== APZ42_012131 Glutamine amidotransferase, Daphnia magna ==

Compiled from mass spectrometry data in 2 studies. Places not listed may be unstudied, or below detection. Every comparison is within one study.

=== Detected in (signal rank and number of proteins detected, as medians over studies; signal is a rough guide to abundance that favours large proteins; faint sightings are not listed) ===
whole organism: no. 840 of 2300 (1 study)
whole body: no. 1400 of 4400 (1 study)
gut: no. 1700 of 5000 (1 study)